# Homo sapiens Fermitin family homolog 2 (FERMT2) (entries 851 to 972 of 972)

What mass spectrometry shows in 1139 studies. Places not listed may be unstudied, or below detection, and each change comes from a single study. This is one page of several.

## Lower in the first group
- membrane proteins from human lung adenocarcinoma cell lines; CL1-5 cell line vs CL1-0 cell line: 4.4× (n=3)
- primary non-small cell lung tumours from patients; squamous cell carcinoma vs adenocarcinoma: 1.6× (n=24)
- human MCF7 breast cancer cells; tamoxifen-resistant (TAMR) cells with 4-hydroxytamoxifen vs parental cells in normal medium: 1.7× (n=3)
- human MDA-MB-231 breast cancer cells; NEDD4 siRNA knockdown vs control siRNA: 1.3× (n=3)
- human MDA-MB-231 triple-negative breast cancer cells; radioresistant vs parental (radiosensitive): 1.6× (n=3)
- WHO grade I meningioma tumour tissue from patients; formalin-fixed paraffin-embedded vs fresh frozen preservation: 2× (n=8)
- human MIA PaCa-2 pancreatic cancer cells; P3H1 siRNA vs control siRNA: 4.8× (n=3)
- human NB1 neuroblastoma cells; ALKAL2 with lorlatinib vs ALKAL2 alone, 24 h: 1.4× (n=2)
- 3D neural stem cell spheroids derived from human SBAD2 iPSCs by neural induction vs human SBAD2 induced pluripotent stem cells; day 21 neural stem cells vs day 0 iPSCs: 2× (n=5)
- human PC-3 prostate cancer cells; long-term zinc treatment vs untreated: 1.9× (n=3)
- human RPE1 cells arrested in G1 with palbociclib; enlarged cells vs contact-inhibited cells, both in palbociclib for 6 days: 1.5× (n=3)
- human RPTEC/TERT1 renal proximal tubular epithelial cells; FLCN knockout vs FLCN wild-type: 2.2× (n=3)
- human SH-SY5Y neuroblastoma cells; differentiated vs undifferentiated, wild type: 1.5× (n=3)
- full-thickness skin biopsies from leg wounds of healthy older adults; 7 days after wounding vs 1 day after wounding: 1.3× (n=14)
- sonicate fluid from arthroplasty components removed at revision surgery from people; periprosthetic joint infection vs non-infectious arthroplasty failure: 3× (n=24)
- human pluripotent stem cells differentiating into cerebral organoids; 8 days vs 0 min of differentiation: 1.5× (n=4)
- tissue-engineered human veins; reconditioning with whole blood vs decellularized: 1.4× (n=15)

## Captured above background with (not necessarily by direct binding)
- streptavidin pull-downs from human 16HBE bronchial epithelial cells; CAR-BirA BioID vs control construct: quantified only in CAR-BirA (n=4)
- PhastID proximity-labeling streptavidin pull-downs from human A549 cells; wild-type KRAS PhastID pull-down vs no-bait control: 12× (n=3)
- PhastID proximity-labeling streptavidin pull-downs from human A549 cells; KRAS G12C PhastID pull-down vs no-bait control: 23× (n=3)
- PhastID proximity-labeling streptavidin pull-downs from human A549 cells; KRAS G12D PhastID pull-down vs no-bait control: 17× (n=3)
- PhastID proximity-labeling streptavidin pull-downs from human A549 cells; KRAS G12V PhastID pull-down vs no-bait control: 12× (n=3)
- streptavidin pull-downs of biotinylated proteins from CD9-knockout human A549 lung epithelial cells; CD9-TurboID vs cytosolic TurboID, 30 min biotin: 25× (n=3)
- streptavidin pull-downs of biotinylated proteins from CD9-knockout human A549 lung epithelial cells; CD9-TurboID vs cytosolic TurboID, 60 min biotin: 58× (n=3)
- streptavidin pull-downs of biotinylated proteins from CD9-knockout human A549 lung epithelial cells; CD9-TurboID vs cytosolic TurboID, 240 min biotin: 68× (n=3)
- neutravidin pull-downs of biotinylated proteins from human adipocytes differentiated in culture from adipose-derived progenitor cells; PLIN1-APEX2 labeling vs negative control without H2O2, both with forskolin: 6.1× (n=3)
- anti-FLAG pull-downs from human BT-16 atypical teratoid rhabdoid tumor cells; 3xFLAG-AMBRA1 pull-down vs 3xFLAG alone, both with pevonedistat: 3.6× (n=5)
- anti-FLAG pull-downs from human CHLA-266 atypical teratoid rhabdoid tumor cells; 3xFLAG-AMBRA1 pull-down vs 3xFLAG alone, both with pevonedistat: 2.8× (n=5)
- streptavidin pull-downs from human cells expressing MyrPalm-BirA*; biotin vs no biotin in MyrPalm-BirA* cells: 14× (n=4)
- streptavidin pull-downs from human cells expressing MyrPalm-BirA* vs streptavidin pull-downs from human cells expressing BirA*; MyrPalm-BirA* with biotin vs non-targeted BirA*: 10× (n=3)
- streptavidin pull-downs from sucrose-gradient fractions of human cells expressing MyrPalm-BirA*; biotin vs no biotin in MyrPalm-BirA* cells: quantified only in MyrPalm plus biotin (n=3)
- streptavidin pull-downs from sucrose-gradient fractions of human cells expressing MyrPalm-BirA* vs streptavidin pull-downs from sucrose-gradient fractions of human cells expressing BirA*; MyrPalm-BirA* with biotin vs non-targeted BirA*: quantified only in MyrPalm plus biotin (n=2)
- extracellular vesicles from primary human dermal fibroblasts cultured in serum-free medium vs conditioned medium of primary human dermal fibroblasts cultured in serum-free medium; extracellular vesicles vs conditioned medium: 12× (n=3)
- streptavidin pull-downs of biotinylated proteins from human Flp-In T-REx 293 cells expressing FLAG-TurboID constructs; FLAG-TurboID-UPF1 vs FLAG-TurboID alone, in SMG7 knockout cells: quantified only in UPF1 SMG7 KO (n=3)
- biotinylated DNA pull-downs from nuclear extracts of human glioblastoma stem cells; IQGAP3 promoter region 1 DNA pull-down vs control pull-down: 8.6× (n=2)
- biotinylated DNA pull-downs from nuclear extracts of human glioblastoma stem cells; IQGAP3 promoter region 2 DNA pull-down vs control pull-down: 8.5× (n=2)
- BirA*-FLAG bait BioID streptavidin pull-downs from human Flp-In T-REx 293 cells; Kir2.1 wild-type BioID vs transmembrane control BioID: 6× (n=3)
- streptavidin pull-downs of biotinylated proteins from human HEK293 Flp-In T-REx cells carrying BirA*-FLAG-HDLBP; BirA*-FLAG-HDLBP induced (doxycycline) vs uninduced, both with biotin: quantified only in HDLBP BioID (n=2)
- streptavidin pull-downs from human Flp-In T-REx HEK293 cells expressing BirA* fusion proteins, treated with tetracycline and biotin; EPHB6-BirA*-FLAG pull-down vs YFP-BirA*-FLAG control: 10× (n=3)
- streptavidin pull-downs of probe-labelled HEK293 cell lysate; alkyne probe ABP816 pull-down vs DMSO: quantified only in Probe ABP816 (n=3)
- streptavidin pull-downs of miniTurbo proximity labelling in human Flp-In T-REx 293 cells; LYN-miniTurbo pull-down vs GFP-miniTurbo, both DMSO: 5.3× (n=3)
- streptavidin pull-downs of biotinylated proteins from human Flp-In T-REx 293 cells expressing TurboID fusions; TurboID-TMEM192 vs cytosolic TurboID-NES, both after starvation and replenishment: 4.3× (n=3)
- human 293T cells expressing APEX2 alone or APEX2-tagged ER exit site components; APEX2-SEC13 vs APEX2 alone, in TECPR2 mutant cells: quantified only in MUT SEC13 (n=4)
- streptavidin pull-downs from human HEK293T cells; miniTurbo-CSNK1G1 (30 min biotin) vs miniTurbo-V5 alone (60 min biotin): quantified only in CK1γ1 bait (n=3)
- streptavidin pull-downs from human HEK293T cells; miniTurbo-CSNK1G3 (30 min biotin) vs miniTurbo-V5 alone (60 min biotin): quantified only in CK1γ3 bait (n=3)
- Virotrap particle anti-FLAG pull-downs from human HEK293T cells; PXN full-length pull-down vs eDHFR control: 16× (n=3)
- Virotrap particle anti-FLAG pull-downs from human HEK293T cells; PXN N-terminal proteoform pull-down vs eDHFR control: 34× (n=3)
- pull-downs of SFB-tagged proteins from human HEK293T cells; SFB-FAM134B pull-down vs SFB-empty pull-down, both with non-targeting siRNA: 2.2× (n=3)
- streptavidin pull-downs of biotinylated proteins from human HEK-293T cells transduced with lentiviral constructs; TurboID::SQSTM1 pull-down vs TurboID alone: 2.1× (n=4)
- anti-FLAG pull-downs from human HEK293T cells; NUDT5-3xFlag pull-down vs untagged control pull-down: 2.7× (n=3, technical repeats)
- anti-FLAG pull-downs from human HEK293T cells; NUDT5 Y74F-3xFlag pull-down vs untagged control pull-down: 2.4× (n=3, technical repeats)
- streptavidin pull-downs from human HEK293 T-REx cells expressing BirA*-FLAG fusions, induced with tetracycline and treated with biotin; EPHA2-BirA*-FLAG BioID vs YFP-BirA*-FLAG control: 11× (n=3)
- streptavidin pull-downs from human HLF hepatocellular carcinoma cells expressing doxycycline-induced BirA-tagged proteins; BirA-alpha-catenin pull-down vs BirA empty vector: 5.4× (n=3)
- streptavidin pull-downs of biotinylated proteins from human Jurkat T cells; Kv1.3-TurboID fusion pull-down vs non-TurboID control pull-down: quantified only in Kv1.3-TurboID (n=3)
- BioID streptavidin pull-downs from human LN229 glioblastoma cells; AXL-BirA-HA pull-down vs BirA-HA alone, both stimulated with GAS6: quantified only in AXL bait GAS6 (n=3)
- normal tumor-adjacent lung tissue of non-small cell lung cancer patients; probe-labelled vs no-probe control, in normal tumor-adjacent tissue: 2.3× (n=10)
- streptavidin pull-downs of biotinylated proteins from human MRC-5/hTERT lung fibroblasts expressing TurboID fusions; TYK2-TurboID vs TurboID-GFP-NES, no IFN-α2: 3.2× (n=3)
- streptavidin pull-downs of biotinylated proteins from human MRC-5/hTERT lung fibroblasts expressing TurboID fusions; TYK2-TurboID vs TurboID-GFP-NES, both with IFN-α2 for 20 min: 3.7× (n=3)
- streptavidin pull-downs from a human pancreatic cell line (KP4, Suit-2 or h6c7) expressing BirA* constructs; BirA*-KRasG12V pull-down vs BirA* alone, cells on plastic dishes: 87× (n=3)
- streptavidin pull-downs from patient-derived glioblastoma culture U3017MG; endocytosed biotinylated capture vs control capture, hypoxia: 7.3× (n=3)

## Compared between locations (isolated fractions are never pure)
- Homo sapiens A549 cells; late vs early endosomes, infected without amphotericin B: 2.4× lower (n=3)
- Homo sapiens; primary adipocytes vs stromal vascular fraction: 3.4× higher (n=7)
- Homo sapiens culture medium; CAF secretome vs colorectal cancer cell secretome: 2.3× higher (n=9)
- Homo sapiens; cancer-associated fibroblasts vs cancer cell lines: 9.3× higher (n=3)
- cortical brain tissue of healthy adult humans; isolated cerebral vessels vs bulk cortical tissue: 2× higher (n=4)
- Homo sapiens cultured cells; nucleus vs cytoplasm in mock-infected cells: 9.2× lower (n=4)
- laser-capture microdissected formalin-fixed lung tissue from humans; epithelium overlying fibroblastic foci vs IPF alveoli: 3.9× lower (n=11)
- laser-capture microdissected formalin-fixed lung tissue from humans; fibroblastic foci vs IPF alveoli: 3.2× higher (n=12)
- Homo sapiens; fibroblasts vs iPSCs: 2.1× higher (n=3)
- Homo sapiens; foreskin fibroblasts vs H9 embryonic stem cells: 1.4× higher (n=3)
- Homo sapiens; foreskin fibroblasts vs HS980 embryonic stem cells: 1.5× higher (n=3)
- Homo sapiens foreskin fibroblasts; nuclear vs cytoplasmic fraction, mock-infected: 4.6× lower (n=3)
- FFPE IDH-wild-type glioblastoma tissue sections; yellow vs red HAVOC partition: 2.7× higher (n=3)
- Homo sapiens HBMEC/ciB cells; plasma membrane vs crude membrane in HBMEC/ciB cells: 1.6× higher (n=3)
- Homo sapiens plasma membrane; HBMEC/ciB vs hCMEC/D3 plasma membrane: 2.1× lower (n=3)
- Homo sapiens hCMEC/D3 cells; plasma membrane vs crude membrane in hCMEC/D3 cells: 1.6× higher (n=3)
- Homo sapiens HEK293 cells; plasma membrane vs whole cell lysate: 21× higher (n=3)
- Homo sapiens HEK293F cells; nuclear fraction vs cytoplasmic fraction: 4.1× lower (n=4)
- Homo sapiens; hepatic stellate cells vs hepatocytes: 6.1× higher (n=3)
- Homo sapiens; HepG2 cells vs PH5CH hepatocytes: 1.9× lower (n=3)
- Homo sapiens; HT-29 cells vs iPSCs: 12× lower (n=3)
- Homo sapiens iPSC-derived cortical neurons; neurites vs somata, wild-type ZNF804A: 2.7× higher (n=5)
- extracellular vesicles from conditioned medium of human Jurkat cells; 100,000 g pellet vs 10,000 g pellet: 3.3× higher (n=3)
- Homo sapiens; KURAMOCHI vs OVSAHO cells: 3.3× higher (n=6)
- Homo sapiens; KURAMOCHI vs NIHOVCAR3 cells: 2.5× higher (n=6)
- Homo sapiens; KURAMOCHI vs CAOV3 cells: 3.6× higher (n=6)
- sorted cells of the IDH1-mutant astrocytoma-derived line LGG275 after growth factor withdrawal; CD44-negative GLAST-negative oligodendrocyte-like cells vs CD44-positive GLAST-positive astrocyte-like cells: 2× lower (n=3)
- Homo sapiens; liver sinusoidal endothelial cells vs hepatocytes: 3.8× higher (n=3)
- human neural stem cells; nucleus vs whole cell input: 2.6× lower (n=4)
- human neural stem cells; nucleus vs cytosol: 2.9× lower (n=4)
- Homo sapiens; hSYN1::dTomato+ neurons vs SOX2::EGFP+ progenitors at day 60: 1.6× lower (n=3)
- Homo sapiens; hSYN1::dTomato+ neurons vs SOX2::EGFP+ progenitors at day 90: 1.6× lower (n=3)
- Homo sapiens; hSYN1::dTomato+ neurons vs SOX2::EGFP+ progenitors at day 120: 1.4× lower (n=3)
- Homo sapiens; stroma vs tumor epithelium: 7.3× higher (n=15)
- Homo sapiens; RKO cells vs iPSCs: 13× lower (n=3)
- Homo sapiens; skull vs vertebra: 1.5× higher (n=15)
- Homo sapiens; tumor cell compartment vs stroma compartment, primary tumor: quantified only in Primary stroma (n=12)
- Homo sapiens; fibroblast-like synoviocytes vs mesenchymal stromal cells: 2.2× lower (n=5)
- Homo sapiens trophectoderm stem cells; extracellular vesicles vs whole cell lysate: 5.9× higher (n=6)
- Homo sapiens; whole adipose tissue vs stromal vascular fraction: 2.5× higher (n=7)

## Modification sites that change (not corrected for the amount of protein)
- S159 phosphorylation (Q96AC1): human retinal pigment epithelial cells; USP7 inhibitor (2 h) vs untreated: 1.4× higher (n=3)
- S159 phosphorylation (Q96AC1): human retinal pigment epithelial cells; USP7 inhibitor (4 h) vs untreated: 1.6× higher (n=2)
- S159 phosphorylation (Q96AC1): differentiated human SGBS adipocytes at day 12; 2 µM rosiglitazone vs solvent control: 2.2× higher (n=4)
- S159 phosphorylation (Q96AC1): differentiated human SGBS adipocytes at day 12 vs human SGBS preadipocytes; differentiated adipocytes (solvent) vs preadipocytes: 3.5× higher (n=4)
- S159 phosphorylation (Q96AC1): human pluripotent stem cells differentiating into cerebral organoids; 8 days vs 0 min of differentiation: 1.5× lower (n=4)
- S181 phosphorylation (Q96AC1): human MIA PaCa-2 pancreatic cancer cells; MRTX1257 (24 h) vs DMSO: 1.8× lower (n=4)
- S328 and/or T331 phosphorylation (Q96AC1): differentiated human SGBS adipocytes at day 12; 2 µM rosiglitazone vs solvent control: 3.2× higher (n=4)
- S332 and/or S339 phosphorylation (Q96AC1): differentiated human SGBS adipocytes at day 12; 2 µM rosiglitazone vs solvent control: 2.7× higher (n=4)
- S339 phosphorylation (Q96AC1): human OVCAR5 ovarian cancer cells; cisplatin for 24 h vs untreated, V5-CT45 cells: 1.9× lower (n=4)
- S351 phosphorylation (Q96AC1): human HCT116 cells; Salmonella infection (2 h) vs uninfected: 1.6× higher (n=3)
- S351 phosphorylation (Q96AC1): differentiated human SGBS adipocytes at day 12; 2 µM rosiglitazone vs solvent control: 3.5× higher (n=4)
- S666 phosphorylation (Q96AC1): human foreskin fibroblast HFF-1 cells; monkeypox virus infection (24 h) vs mock: 1.8× lower (n=5)
- S666 phosphorylation (Q96AC1): human HMEC-1 microvascular endothelial cells; calcium ionophore-derived EVs (30 min) vs PBS: 2× lower (n=3)
- S666 phosphorylation (Q96AC1): human MIA PaCa-2 pancreatic cancer cells; MRTX1257 (24 h) vs DMSO: 1.4× lower (n=4)
- S666 phosphorylation (Q96AC1): human OVCAR5 ovarian cancer cells; cisplatin for 24 h vs untreated, V5-CT45 cells: 1.6× lower (n=4)
- S666 phosphorylation (Q96AC1): human PANC-1 pancreatic carcinoma cells; vvDD-IL2 vaccinia virus infection vs mock: 1.7× lower (n=4)
- S666 phosphorylation (Q96AC1): human retinal pigment epithelial cells; USP7 inhibitor (2 h) vs untreated: 1.4× lower (n=3)
- S666 phosphorylation (Q96AC1): human retinal pigment epithelial cells; USP7 inhibitor (4 h) vs untreated: 1.6× lower (n=2)
- S666 phosphorylation (Q96AC1): human retinal pigment epithelial cells; okadaic acid vs untreated: 1.4× higher (n=3)
- S666 phosphorylation (Q96AC1): human RPE-1 retinal pigment epithelial cells; DYRK1A(WT)-SFB overexpression vs parental: 1.8× lower (n=4)
- S666 phosphorylation (Q96AC1): human RPE-1 retinal pigment epithelial cells; kinase-dead DYRK1A(K188R)-SFB vs wild-type DYRK1A-SFB overexpression: 2.2× higher (n=4)
- S666 phosphorylation (Q96AC1): human U251 glioblastoma cells; 10 µM ALGERNON (72 h) vs untreated: 1.7× higher (n=4)